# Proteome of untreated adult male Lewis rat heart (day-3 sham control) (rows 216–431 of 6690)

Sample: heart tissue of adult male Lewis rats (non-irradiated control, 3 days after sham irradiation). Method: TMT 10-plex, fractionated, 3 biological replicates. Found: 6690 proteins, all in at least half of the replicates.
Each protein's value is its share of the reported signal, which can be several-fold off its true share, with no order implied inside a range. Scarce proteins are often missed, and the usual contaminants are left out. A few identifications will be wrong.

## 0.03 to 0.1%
Ablim1 (Actin-binding LIM protein 1); Acacb (Acetyl-CoA carboxylase beta); Acad9 (Complex I assembly factor ACAD9, mitochondrial); Aco1 (Cytoplasmic aconitate hydratase); Acot2 (Acyl-coenzyme A thioesterase 2, mitochondrial); Acsf3 (Acyl-CoA synthetase family member 3); Acta1 (Actin, alpha skeletal muscle); Actb (Actin, cytoplasmic 1); Actn1 (Alpha-actinin-1); Afg3l2 (AFG3-like matrix AAA peptidase subunit 2); Ak1 (Adenylate kinase isoenzyme 1); Ak2 (Adenylate kinase 2, mitochondrial); Akr1b1 (Aldo-keto reductase family 1 member B1); Aldh4a1 (Aldh4a1 protein); Aldh5a1 (Aldehyde dehydrogenase family 5, subfamily A1); Aldh7a1 (Alpha-aminoadipic semialdehyde dehydrogenase); Aldh9a1 (4-trimethylaminobutyraldehyde dehydrogenase); Ank2 (Ankyrin 2).
Anxa11 (Annexin); Anxa3 (Annexin A3); Apoa1 (Apolipoprotein A-I); Apoe (Apolipoprotein E); Apool (MICOS complex subunit); Atic (Bifunctional purine biosynthesis protein ATIC); Atp1a2 (Sodium/potassium-transporting ATPase subunit alpha-2); Atp1b1 (Sodium/potassium-transporting ATPase subunit beta-1); Atp5mf (ATP synthase F(0) complex subunit f, mitochondrial); Bag3 (Bcl2-associated athanogene 3); Bckdha (2-oxoisovalerate dehydrogenase subunit alpha); Bdh1 (D-beta-hydroxybutyrate dehydrogenase, mitochondrial); Bzw2 (eIF5-mimic protein 1); C4a (Complement component 4, gene 1); Calm3 (Calmodulin-3); Calr (Calreticulin); Capzb (F-actin-capping protein subunit beta); Cavin2 (Caveolae-associated protein 2).
Cct2 (T-complex protein 1 subunit beta); Cct5 (T-complex protein 1 subunit epsilon); Cct8 (Chaperonin subunit 8 (Theta) (Predicted), isoform CRA_a); Cd36 (Platelet glycoprotein 4); Cisd1 (CDGSH iron-sulfur domain-containing protein 1); Ckb (Creatine kinase B-type); Cluh (Clustered mitochondria protein homolog); Coq8a (Atypical kinase COQ8A, mitochondrial); Cox7a2 (Cox7a2 protein); Cyc1 (Cytochrome c-1); Dbt (Dihydrolipoamide acetyltransferase component of pyruvate dehydrogenase complex); Dcn (Decorin); Ddb1 (DNA damage-binding protein 1); Ddx3x (DEAD-box helicase 3, X-linked); Ddx5 (DEAD (Asp-Glu-Ala-Asp) box polypeptide 5); Decr1 (2,4-dienoyl-CoA reductase [(3E)-enoyl-CoA-producing], mitochondrial); Dnaja4 (DnaJ (Hsp40) homolog, subfamily A, member 4); Dnm1l (Dynamin-1-like protein).
Eci2 (Enoyl-CoA delta isomerase 2); Eea1 (Early endosome antigen 1); Eef1g (Elongation factor 1-gamma); Ehd1 (EH domain-containing protein 1); Ehd2 (EH domain-containing protein 2); Ehd4 (EH-domain-containing 4); Eif3a (Eukaryotic translation initiation factor 3 subunit A); Eif4g1 (Eukaryotic translation initiation factor 4 gamma, 1); Eprs (Glutamyl-prolyl-tRNA synthetase); Fabp4 (Fabp4 protein); Fam162a (Protein FAM162A); Fermt2 (Fermitin family member 2); Fga (Fibrinogen alpha chain); Fgb (Fibrinogen beta chain); Fgg (Fibrinogen gamma chain); Flnb (Filamin B); Fn1 (Fibronectin); Gc (Group specific component).
Gdi2 (Rab GDP dissociation inhibitor beta); Gfm1 (Elongation factor G, mitochondrial); Golgb1 (Golgin B1); Gstk1 (Glutathione S-transferase kappa 1); Gys1 (Glycogen [starch] synthase, muscle); H2ac25 (Histone H2A type 3); Hba-a1 (Globin c3); Hdlbp (High density lipoprotein binding protein (Vigilin)); Hhatl (Gup1, glycerol uptake/transporter homolog (Yeast) (Predicted)); Hibch (3-hydroxyisobutyryl-CoA hydrolase, mitochondrial); Hist1h1d (Histone cluster 1 H1 family member d); Hist2h3c2 (Histone H3); Hk2 (Hexokinase-2); Hnrnpa2b1 (Heterogeneous nuclear ribonucleoproteins A2/B1); Hnrnpk (Heterogeneous nuclear ribonucleoprotein K); Hnrnpm (Heterogeneous nuclear ribonucleoprotein M); Hp (Haptoglobin); Hpx (Hemopexin).
Hrc (Histidine rich calcium binding protein, isoform CRA_b); Hsd17b10 (3-hydroxyacyl-CoA dehydrogenase type-2); Hsdl2 (Hydroxysteroid dehydrogenase-like protein 2); Hsp90b1 (Endoplasmin); Iars2 (Isoleucyl-tRNA synthetase 2, mitochondrial); Idh3B (Isocitrate dehydrogenase [NAD] subunit beta, mitochondrial); Iqgap1 (IQ motif containing GTPase activating protein 1 (Predicted), isoform CRA_b); Itgb1 (Integrin beta); Itih4 (Inter alpha-trypsin inhibitor, heavy chain 4); Jph2 (Junctophilin-2); Kif5b (Kinesin-1 heavy chain); Ktn1 (Kinectin 1); Lama4 (Laminin subunit alpha 4); Lama5 (Laminin subunit alpha 5); Letm1 (Mitochondrial proton/calcium exchanger protein); Lgals1 (Galectin-1); Lmnb1 (Lamin-B1); Lmo7 (LIM domain 7).
LOC100912599 (NADH dehydrogenase [ubiquinone] iron-sulfur protein 6, mitochondrial); LOC689064 (Globin a2); Lonp1 (Lon protease homolog, mitochondrial); Lum (Lumican); Map1a (Microtubule-associated protein 1 A, isoform CRA_c); Mccc1 (Methylcrotonoyl-CoA carboxylase subunit alpha, mitochondrial); Mccc2 (Methylcrotonoyl-CoA carboxylase beta chain, mitochondrial); Me3 (Malic enzyme); Mug1 (Murinoglobulin-1); Mut (Methylmalonyl CoA mutase); Myh14 (Myosin heavy chain 14); Myh3 (Myosin-3); Mylk3 (Myosin light chain kinase 3); Myo18a (Myosin XVIIIa); Myzap (Myocardial zonula adherens protein); Ncl (Nucleolin); Ndrg2 (N-myc downstream regulated gene 2, isoform CRA_b); Ndufa12 (NADH dehydrogenase [ubiquinone] 1 alpha subcomplex subunit 12).
Ndufa2 (NADH dehydrogenase [ubiquinone] 1 alpha subcomplex subunit 2); Ndufa5 (NADH dehydrogenase [ubiquinone] 1 alpha subcomplex subunit 5); Ndufa6 (NADH dehydrogenase [ubiquinone] 1 alpha subcomplex subunit 6); Ndufa7 (NADH:ubiquinone oxidoreductase subunit A7); Ndufa8 (NADH dehydrogenase [ubiquinone] 1 alpha subcomplex subunit 8); Ndufab1 (Acyl carrier protein); Ndufb5 (NADH dehydrogenase (Ubiquinone) 1 beta subcomplex, 5 (Predicted), isoform CRA_b); Ndufb6 (NADH dehydrogenase (Ubiquinone) 1 beta subcomplex, 6 (Predicted)); Ndufb8 (NADH dehydrogenase [ubiquinone] 1 beta subcomplex subunit 8, mitochondrial); Ndufs4 (NADH dehydrogenase [ubiquinone] iron-sulfur protein 4, mitochondrial); Ndufv2 (NADH dehydrogenase [ubiquinone] flavoprotein 2, mitochondrial); Nexn (Nexilin); Nid2 (Nidogen-2); Npepps (Aminopeptidase); Pabpc4 (Polyadenylate-binding protein); Pacsin2 (Protein kinase C and casein kinase substrate in neurons 2, isoform CRA_a); Park7 (Parkinson disease protein 7 homolog); Pc (Pyruvate carboxylase, mitochondrial).
Pcmt1 (Protein-L-isoaspartate(D-aspartate) O-methyltransferase); Pdcd6ip (Programmed cell death 6-interacting protein); Pdhx (Dihydrolipoamide acetyltransferase component of pyruvate dehydrogenase complex); Pdk1 ([Pyruvate dehydrogenase (acetyl-transferring)] kinase isozyme 1, mitochondrial); Pdk2 ([Pyruvate dehydrogenase (acetyl-transferring)] kinase isozyme 2, mitochondrial); Pgam1 (Phosphoglycerate mutase 1); Pgm5 (Phosphoglucomutase-like protein 5); Phb1 (Prohibitin 1); Pitrm1 (Pitrilysin metallopeptidase 1); Pkp2 (Plakophilin-2); Plg (Plasminogen); Ppia (Peptidyl-prolyl cis-trans isomerase A); Ppp1r12a (Protein phosphatase 1 regulatory subunit 12A); Ppp1r12b (Protein phosphatase 1, regulatory (Inhibitor) subunit 12B (Predicted)); Ppp2r1a (Protein phosphatase 2 (Formerly 2A), regulatory subunit A (PR 65), alpha isoform, isoform CRA_a); Prdx3 (Peroxiredoxin 3); Prdx5 (Peroxiredoxin-5, mitochondrial); Prdx6 (Peroxiredoxin-6).
Prkar1a (cAMP-dependent protein kinase type I-alpha regulatory subunit); Psmd2 (26S proteasome non-ATPase regulatory subunit 2); Ptges2 (Prostaglandin E synthase 2); Q63580 (Titin); Q6TXE7 (Growth hormone-regulated TBC protein 1); Q9JJ49 (Titin); Rab11b (Ras-related protein Rab-11B); Rab1A (Ras-related protein Rab-1A); RGD1310159 (RGD1310159 protein); Rock2 (Rho-associated protein kinase); Rpl3l (Ribosomal protein L3-like); Rpl6 (60S ribosomal protein L6); Rps27a (Ubiquitin-ribosomal protein eS31 fusion protein); Rps3 (Small ribosomal subunit protein uS3); Rps3a (Small ribosomal subunit protein eS1); Rps4x (40S ribosomal protein S4); Rrbp1 (Ribosome-binding protein 1); Rtn4 (Reticulon-4).
Selenbp1 (Methanethiol oxidase); Serbp1 (SERPINE1 mRNA-binding protein 1); Serpina1 (Alpha-1-antiproteinase); Serpina3l (Serine protease inhibitor A3L); Serpinc1 (Serine (Or cysteine) peptidase inhibitor, clade C (Antithrombin), member 1); Serpinh1 (Serine (Or cysteine) proteinase inhibitor, clade H, member 1, isoform CRA_b); Slc25a13 (Electrogenic aspartate/glutamate antiporter SLC25A13, mitochondrial); Slc25a5 (ADP/ATP translocase 2); Slmap (Sarcolemma associated protein (Predicted)); Smyd1 (RCG56113, isoform CRA_a); Sntb1 (Syntrophin, basic 1 (Predicted)); Sod1 (Superoxide dismutase); Sorbs2 (Sorbin and SH3 domain-containing protein 2); Spta1 (Spectrin, alpha, erythrocytic 1); Stip1 (Stress-induced-phosphoprotein 1); Suclg1 (Succinate--CoA ligase); Svil (Supervillin); Synm (RCG24674, isoform CRA_b).
Synpo2 (Synaptopodin-2); Synpo2l (Synaptopodin 2-like); Tgm2 (Protein-glutamine gamma-glutamyltransferase 2); Timm44 (Mitochondrial import inner membrane translocase subunit TIM44); Tjp1 (Tight junction protein ZO-1); Tmod1 (Tropomodulin-1); Tomm70 (Mitochondrial import receptor subunit TOM70); Tpp2 (Tripeptidyl-peptidase 2); Trap1 (Heat shock protein 75 kDa, mitochondrial); Uba1 (Ubiquitin-like modifier-activating enzyme 1); Ubr4 (E3 ubiquitin-protein ligase UBR4); Ugp2 (UTP--glucose-1-phosphate uridylyltransferase); Unc45b (Unc-45 myosin chaperone B); Utrn (Utrophin); Vars1 (Valine--tRNA ligase); Wdr1 (WD repeat-containing protein 1); Xirp1 (Xin actin-binding repeat containing 1); Ywhag (14-3-3 protein gamma).